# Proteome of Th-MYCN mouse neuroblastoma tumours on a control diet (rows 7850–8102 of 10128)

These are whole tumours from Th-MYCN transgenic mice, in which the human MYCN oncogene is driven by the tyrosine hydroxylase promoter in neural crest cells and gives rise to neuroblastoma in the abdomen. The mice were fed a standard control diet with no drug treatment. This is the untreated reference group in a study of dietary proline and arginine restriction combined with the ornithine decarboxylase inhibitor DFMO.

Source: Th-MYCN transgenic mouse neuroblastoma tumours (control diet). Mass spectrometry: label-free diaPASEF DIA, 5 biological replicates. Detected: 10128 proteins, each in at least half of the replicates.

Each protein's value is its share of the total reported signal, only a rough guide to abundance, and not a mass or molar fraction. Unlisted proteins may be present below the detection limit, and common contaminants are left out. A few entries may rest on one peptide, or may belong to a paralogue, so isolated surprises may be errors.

  Cbln2 Cerebellin-2 [3.5 ppm]
  Cln8 Protein CLN8 [3.5 ppm]
  Tmem38b Trimeric intracellular cation channel type B [3.5 ppm]
  Slc7a3 Cationic amino acid transporter 3 [3.5 ppm]
  Trub2 Pseudouridylate synthase TRUB2, mitochondrial [3.5 ppm]
  Acy3 N-acyl-aromatic-L-amino acid amidohydrolase (carboxylate-forming) [3.5 ppm]
  Tbc1d20 TBC1 domain family member 20 [3.5 ppm]
  Zmym1 Zinc finger, MYM domain containing 1 [3.5 ppm]
  Mterf2 Transcription termination factor 2, mitochondrial [3.5 ppm]
  Cep89 Centrosomal protein of 89 kDa [3.5 ppm]
  Arrdc1 Arrestin domain-containing protein 1 [3.5 ppm]
  Zfpm2 Zinc finger protein ZFPM2 [3.5 ppm]
  Alg1 Chitobiosyldiphosphodolichol beta-mannosyltransferase [3.5 ppm]
  Ift88 Intraflagellar transport protein 88 homolog [3.5 ppm]
  Mab21l1 Putative nucleotidyltransferase MAB21L1 [3.5 ppm]
  Plekhm2 Pleckstrin homology domain-containing family M member 2 [3.5 ppm]
  Plekha3 Pleckstrin homology domain-containing family A member 3 [3.5 ppm]
  Parp9 Protein mono-ADP-ribosyltransferase PARP9 [3.4 ppm]
  Pigw Glucosaminyl-phosphatidylinositol-acyltransferase PIGW [3.4 ppm]
  Trmt13 tRNA:m(4)X modification enzyme TRM13 homolog [3.4 ppm]
  Kat2a Histone acetyltransferase KAT2A [3.4 ppm]
  Pcsk1n ProSAAS [3.4 ppm]
  Foxred1 FAD-dependent oxidoreductase domain-containing protein 1 [3.4 ppm]
  P4htm Transmembrane prolyl 4-hydroxylase [3.4 ppm]
  Lrrc45 Leucine-rich repeat-containing protein 45 [3.4 ppm]
  Sntb1 Beta-1-syntrophin [3.4 ppm]
  Pigq Phosphatidylinositol N-acetylglucosaminyltransferase subunit Q [3.4 ppm]
  Mterf4 Transcription termination factor 4, mitochondrial [3.4 ppm]
  Fbh1 F-box DNA helicase 1 [3.4 ppm]
  Cdca2 Cell division cycle-associated protein 2 [3.4 ppm]
  Nfya Nuclear transcription factor Y subunit alpha [3.4 ppm]
  Trub1 Pseudouridylate synthase TRUB1 [3.4 ppm]
  Nos1 Nitric oxide synthase 1 [3.4 ppm]
  Emx2 Homeobox protein EMX2 [3.4 ppm]
  C5ar1 C5a anaphylatoxin chemotactic receptor 1 [3.4 ppm]
  Ift46 Intraflagellar transport protein 46 homolog [3.4 ppm]
  Klhl42 Kelch-like protein 42 [3.4 ppm]
  Smdt1 Essential MCU regulator, mitochondrial [3.4 ppm]
  Siglec1 Sialoadhesin [3.4 ppm]
  Lacc1 Purine nucleoside phosphorylase LACC1 [3.4 ppm]
  Chac2 Putative glutathione-specific gamma-glutamylcyclotransferase 2 [3.4 ppm]
  Arhgap28 Rho GTPase-activating protein 28 [3.4 ppm]
  Tha1 L-threonine aldolase [3.4 ppm]
  Ark2n Protein ARK2N [3.4 ppm]
  Htr3a 5-hydroxytryptamine receptor 3A [3.4 ppm]
  Cep72 Centrosomal protein of 72 kDa [3.4 ppm]
  Usp32 Ubiquitin carboxyl-terminal hydrolase 32 [3.4 ppm]
  Smim10l1 Small integral membrane protein 10 like 1 [3.4 ppm]
  Hdac4 Histone deacetylase 4 [3.4 ppm]
  Mtrfr Mitochondrial translation release factor in rescue [3.4 ppm]
  Fzd3 Frizzled-3 [3.4 ppm]
  Eda Ectodysplasin-A [3.4 ppm, seen in 4 of 5]
  Fgl2 Fibroleukin [3.4 ppm]
  Ttc39c Tetratricopeptide repeat protein 39C [3.4 ppm]
  Kctd10 BTB/POZ domain-containing adapter for CUL3-mediated RhoA degradation protein 3 [3.4 ppm]
  Znf865 Zinc finger protein 865 [3.4 ppm]
  Vhl von Hippel-Lindau disease tumor suppressor [3.4 ppm]
  Zfp84 Zinc finger protein 84 [3.4 ppm]
  Kdm3a Lysine-specific demethylase 3A [3.4 ppm]
  Mif4gd MIF4G domain-containing protein [3.4 ppm]
  Pex7 Peroxisomal targeting signal 2 receptor [3.4 ppm]
  Mib2 E3 ubiquitin-protein ligase MIB2 [3.4 ppm]
  Arl4c ADP-ribosylation factor-like protein 4C [3.4 ppm]
  Ulk3 Serine/threonine-protein kinase ULK3 [3.4 ppm]
  Yif1a Protein YIF1A [3.4 ppm]
  Fbxo5 F-box only protein 5 [3.4 ppm]
  Pex12 Peroxisome assembly protein 12 [3.4 ppm]
  Phyh Phytanoyl-CoA dioxygenase, peroxisomal [3.4 ppm]
  Fbxo6 F-box only protein 6 [3.4 ppm]
  Zdhhc5 Palmitoyltransferase ZDHHC5 [3.4 ppm]
  Lama3 Laminin subunit alpha-3 [3.4 ppm, seen in 4 of 5]
  Scg5 Neuroendocrine protein 7B2 [3.4 ppm]
  Fzr1 Fizzy-related protein homolog [3.4 ppm]
  Ttc9b Tetratricopeptide repeat protein 9B [3.4 ppm]
  Uaca Uveal autoantigen with coiled-coil domains and ankyrin repeats [3.4 ppm]
  Angpt2 Angiopoietin-2 [3.4 ppm]
  Cpne7 Copine-7 [3.3 ppm]
  Snx10 Sorting nexin-10 [3.3 ppm]
  Acsm3 Acyl-coenzyme A synthetase ACSM3, mitochondrial [3.3 ppm]
  Tmlhe Trimethyllysine dioxygenase, mitochondrial [3.3 ppm]
  Efr3b Protein EFR3 homolog B [3.3 ppm]
  Lipc Hepatic triacylglycerol lipase [3.3 ppm, seen in 3 of 5]
  Pot1b Protection of telomeres protein 1 [3.3 ppm]
  Gys2 Glycogen [starch] synthase, liver [3.3 ppm]
  BC004004 Bombesin receptor-activated protein C6orf89 homolog [3.3 ppm]
  Cep76 Centrosomal protein of 76 kDa [3.3 ppm]
  P10404 MLV-related proviral Env polyprotein [3.3 ppm]
  Pdss1 All trans-polyprenyl-diphosphate synthase PDSS1 [3.3 ppm]
  Tlr7 Toll-like receptor 7 [3.3 ppm]
  Fcgr3 Low affinity immunoglobulin gamma Fc region receptor III [3.3 ppm]
  Ippk Inositol-pentakisphosphate 2-kinase [3.3 ppm]
  Ighv5-15 Immunoglobulin heavy variable 5-15 [3.3 ppm, seen in 4 of 5]
  Znrf2 E3 ubiquitin-protein ligase ZNRF2 [3.3 ppm]
  Fut9 4-galactosyl-N-acetylglucosaminide 3-alpha-L-fucosyltransferase 9 [3.3 ppm]
  Rspry1 RING finger and SPRY domain-containing protein 1 [3.3 ppm]
  Asb4 Ankyrin repeat and SOCS box protein 4 [3.3 ppm]
  Mybph Myosin-binding protein H [3.3 ppm]
  Dram2 DNA damage-regulated autophagy modulator protein 2 [3.3 ppm]
  Fstl1 Follistatin-related protein 1 [3.3 ppm]
  Casp9 Caspase-9 [3.3 ppm]
  Fgr Tyrosine-protein kinase Fgr [3.3 ppm]
  Gls2 Glutaminase liver isoform, mitochondrial [3.3 ppm]
  Iqsec2 IQ motif and SEC7 domain-containing protein 2 [3.3 ppm]
  Dusp23 Dual specificity protein phosphatase 23 [3.3 ppm]
  4933434E20Rik Protein C1orf43 homolog [3.3 ppm]
  Mtfr1 Mitochondrial fission regulator 1 [3.3 ppm]
  Tbc1d22b TBC1 domain family, member 22B [3.3 ppm]
  Habp4 Intracellular hyaluronan-binding protein 4 [3.3 ppm]
  Znhit2 Zinc finger HIT domain-containing protein 2 [3.3 ppm]
  Islr Immunoglobulin superfamily containing leucine-rich repeat protein [3.3 ppm]
  Pdcd2l Programmed cell death protein 2-like [3.3 ppm]
  Slc5a3 Sodium/myo-inositol cotransporter [3.3 ppm]
  Dmac2 Distal membrane-arm assembly complex protein 2 [3.3 ppm]
  Zfp941 Zinc finger protein 941 [3.3 ppm]
  Stk11ip Serine/threonine-protein kinase 11-interacting protein [3.3 ppm]
  Iigp1 Interferon-inducible GTPase 1 [3.3 ppm]
  Myo19 Unconventional myosin-XIX [3.3 ppm]
  Slc35d1 Nucleotide sugar transporter SLC35D1 [3.3 ppm]
  Ly75 Lymphocyte antigen 75 [3.3 ppm]
  Pik3cb Phosphatidylinositol 4,5-bisphosphate 3-kinase catalytic subunit beta isoform [3.3 ppm]
  Fcgbp Mucin-2 [3.3 ppm]
  Elane Neutrophil elastase [3.3 ppm]
  Chst12 Carbohydrate sulfotransferase 12 [3.3 ppm]
  Fbxo46 F-box only protein 46 [3.3 ppm]
  Bhmt2 S-methylmethionine--homocysteine S-methyltransferase BHMT2 [3.3 ppm, seen in 3 of 5]
  Mettl4 N(6)-adenine-specific methyltransferase METTL4 [3.3 ppm]
  Pcgf1 Polycomb group RING finger protein 1 [3.3 ppm]
  Cradd Death domain-containing protein CRADD [3.3 ppm]
  Azi2 5-azacytidine-induced protein 2 [3.3 ppm]
  Tspan15 Tetraspanin-15 [3.3 ppm]
  Kcnq2 Potassium voltage-gated channel subfamily KQT member 2 [3.3 ppm]
  Phykpl 5-phosphohydroxy-L-lysine phospho-lyase [3.3 ppm]
  Cd300a CMRF35-like molecule 8 [3.3 ppm]
  Senp5 Sentrin-specific protease 5 [3.3 ppm]
  Htra3 Serine protease HTRA3 [3.3 ppm]
  Sult4a1 Sulfotransferase 4A1 [3.3 ppm]
  Dop1b Protein DOP1B [3.3 ppm]
  Znf277 Zinc finger protein 277 [3.3 ppm]
  Igkv19-93 Immunoglobulin kappa chain variable 19-93 [3.3 ppm]
  Rarres2 Retinoic acid receptor responder protein 2 [3.3 ppm]
  Kctd13 BTB/POZ domain-containing adapter for CUL3-mediated RhoA degradation protein 1 [3.3 ppm]
  Nxt2 NTF2-related export protein 2 [3.3 ppm]
  Zfp280b Zinc finger protein 280B [3.3 ppm]
  Bbs1 BBSome complex member BBS1 [3.3 ppm]
  Hapln4 Hyaluronan and proteoglycan link protein 4 [3.3 ppm]
  Cdc42se2 CDC42 small effector protein 2 [3.3 ppm]
  Cuzd1 CUB and zona pellucida-like domain-containing protein 1 [3.3 ppm, seen in 4 of 5]
  Bbs2 BBSome complex member BBS2 [3.2 ppm]
  Bcl9 B-cell CLL/lymphoma 9 protein [3.2 ppm]
  Recql5 ATP-dependent DNA helicase Q5 [3.2 ppm]
  Ppp4r3c2 Protein phosphatase 4 regulatory subunit 3C2 [3.2 ppm, seen in 4 of 5]
  Mgmt Methylated-DNA--protein-cysteine methyltransferase [3.2 ppm]
  Zfp644 Zinc finger protein 644 [3.2 ppm]
  Synpo2l Synaptopodin 2-like protein [3.2 ppm, seen in 3 of 5]
  Mpdz Multiple PDZ domain protein [3.2 ppm]
  Cd48 CD48 antigen [3.2 ppm]
  Mex3b RNA-binding protein MEX3B [3.2 ppm]
  Knl1 Outer kinetochore KNL1 complex subunit KNL1 [3.2 ppm]
  Psd PH and SEC7 domain-containing protein 1 [3.2 ppm]
  Lsm5 U6 snRNA-associated Sm-like protein LSm5 [3.2 ppm]
  Ppp4r4 Serine/threonine-protein phosphatase 4 regulatory subunit 4 [3.2 ppm]
  Atxn1l Ataxin-1-like [3.2 ppm]
  Btbd9 BTB/POZ domain-containing protein 9 [3.2 ppm]
  Mus81 Structure-specific endonuclease subunit MUS81 [3.2 ppm]
  Pnck Calcium/calmodulin-dependent protein kinase type 1B [3.2 ppm]
  Ttc17 Tetratricopeptide repeat protein 17 [3.2 ppm]
  Adprm Manganese-dependent ADP-ribose/CDP-alcohol diphosphatase [3.2 ppm]
  Cemip2 Cell surface hyaluronidase [3.2 ppm]
  Pygo2 Pygopus 2 [3.2 ppm]
  Osbpl6 Oxysterol-binding protein-related protein 6 [3.2 ppm]
  Gorab RAB6-interacting golgin [3.2 ppm]
  E2f3 Transcription factor E2F3 [3.2 ppm]
  E2f6 Transcription factor E2F6 [3.2 ppm]
  Adcy1 Adenylate cyclase type 1 [3.2 ppm]
  Sergef Secretion-regulating guanine nucleotide exchange factor [3.2 ppm]
  Setd1b Histone-lysine N-methyltransferase SETD1B [3.2 ppm]
  Zfp869 Zinc finger protein 869 [3.2 ppm]
  Rsbn1 Lysine-specific demethylase 9 [3.2 ppm]
  Robo2 Roundabout homolog 2 [3.2 ppm]
  Aadac Arylacetamide deacetylase [3.2 ppm]
  Naf1 H/ACA ribonucleoprotein complex non-core subunit NAF1 [3.2 ppm]
  Jakmip1 Janus kinase and microtubule-interacting protein 1 [3.2 ppm, seen in 4 of 5]
  Pag1 Phosphoprotein associated with glycosphingolipid-enriched microdomains 1 [3.2 ppm]
  Slc10a7 Sodium/bile acid cotransporter 7 [3.2 ppm]
  Klhl32 Kelch-like 32 [3.2 ppm]
  Rnf170 E3 ubiquitin-protein ligase RNF170 [3.2 ppm]
  2700097O09Rik RIKEN cDNA 2700097O09 gene [3.2 ppm]
  Sgo1 Shugoshin 1 [3.2 ppm]
  Calcrl Calcitonin gene-related peptide type 1 receptor [3.2 ppm]
  Prx Periaxin [3.2 ppm]
  Zfp384 Zinc finger protein 384 [3.2 ppm]
  Dlgap2 Disks large-associated protein 2 [3.2 ppm]
  Dus2 tRNA-dihydrouridine(20) synthase [NAD(P)+]-like [3.2 ppm]
  Gbp6 Guanylate-binding protein 6 [3.2 ppm]
  Zmiz2 Zinc finger MIZ domain-containing protein 2 [3.2 ppm]
  Haao 3-hydroxyanthranilate 3,4-dioxygenase [3.2 ppm]
  Rnf7 RING-box protein 2 [3.2 ppm, seen in 4 of 5]
  Sirt3 NAD-dependent protein deacetylase sirtuin-3 [3.2 ppm]
  Rpgrip1l Protein fantom [3.2 ppm]
  Znf503 Zinc finger protein 503 [3.2 ppm]
  Ppp2r3c Serine/threonine-protein phosphatase 2A regulatory subunit B'' subunit gamma [3.2 ppm]
  Accs 1-aminocyclopropane-1-carboxylate synthase-like protein 1 [3.2 ppm]
  Pdzd4 PDZ domain-containing protein 4 [3.2 ppm]
  Slit1 Slit homolog 1 protein [3.2 ppm]
  Ccer2 Coiled-coil glutamate-rich protein 2 [3.1 ppm]
  Pms2 Mismatch repair endonuclease PMS2 [3.1 ppm]
  Pde5a cGMP-specific 3',5'-cyclic phosphodiesterase [3.1 ppm]
  Camkk2 Calcium/calmodulin-dependent protein kinase kinase 2 [3.1 ppm]
  Inip SOSS complex subunit C [3.1 ppm]
  Lztr1 Leucine-zipper-like transcriptional regulator 1 [3.1 ppm]
  Znf518b Zinc finger protein 518B [3.1 ppm]
  Slc20a1 Sodium-dependent phosphate transporter 1 [3.1 ppm]
  Klf4 Krueppel-like factor 4 [3.1 ppm, seen in 4 of 5]
  Rcan1 Calcipressin-1 [3.1 ppm, seen in 4 of 5]
  Lin28b Protein lin-28 homolog B [3.1 ppm]
  Cep43 Centrosomal protein 43 [3.1 ppm]
  Gldc Glycine dehydrogenase (decarboxylating), mitochondrial [3.1 ppm]
  Mup4 Major urinary protein 4 [3.1 ppm, seen in 4 of 5]
  Cenpt Centromere protein T [3.1 ppm]
  Amacr Alpha-methylacyl-CoA racemase [3.1 ppm]
  Dennd11 DENN domain-containing protein 11 [3.1 ppm]
  Borcs6 BLOC-1-related complex subunit 6 [3.1 ppm]
  Usp30 Ubiquitin carboxyl-terminal hydrolase 30 [3.1 ppm]
  Abhd17a Alpha/beta hydrolase domain-containing protein 17A [3.1 ppm]
  Ca12 Carbonic anhydrase 12 [3.1 ppm]
  Znf787 Zinc finger protein 787 [3.1 ppm]
  Slc41a3 Solute carrier family 41 member 3 [3.1 ppm]
  Nlgn2 Neuroligin-2 [3.1 ppm]
  Lyrm7 Complex III assembly factor LYRM7 [3.1 ppm]
  Polg2 DNA polymerase subunit gamma-2 [3.1 ppm]
  Znf22 Zinc finger protein 22 [3.1 ppm]
  Cdc42ep3 Cdc42 effector protein 3 [3.1 ppm]
  Pyhin1 Pyrin and HIN domain-containing protein 1 [3.1 ppm]
  Cav3 Caveolin-3 [3.1 ppm]
  Paqr9 Membrane progesterone receptor epsilon [3.1 ppm]
  Donson Protein downstream neighbor of Son [3.1 ppm]
  Dtx2 Probable E3 ubiquitin-protein ligase DTX2 [3.1 ppm]
  Itga2 Integrin alpha-2 [3.1 ppm]
  Gabrb3 Gamma-aminobutyric acid receptor subunit beta-3 [3.1 ppm]
  Vps13d Vacuolar protein sorting 13D [3.1 ppm]
  Rad54l DNA repair and recombination protein RAD54-like [3.1 ppm]
  Syngap1 Ras/Rap GTPase-activating protein SynGAP [3.1 ppm]
  Ext1 Exostosin-1 [3.1 ppm, seen in 4 of 5]
  Pcgf6 Polycomb group RING finger protein 6 [3.1 ppm]
  Umad1 UMAP1-MVP12 associated (UMA) domain containing 1 [3.1 ppm]
  Adipor1 Adiponectin receptor protein 1 [3.1 ppm]
  Rilpl2 RILP-like protein 2 [3.1 ppm]
  Adck5 AarF domain containing kinase 5 [3.1 ppm]
  Ypel5 Protein yippee-like 5 [3.1 ppm]
  Clk4 Dual specificity protein kinase CLK4 [3.1 ppm]
  Wsb1 WD repeat and SOCS box-containing protein 1 [3.1 ppm]
  Esrra Steroid hormone receptor ERR1 [3.1 ppm]
  Mcts2 Malignant T-cell-amplified sequence 2 [3.1 ppm]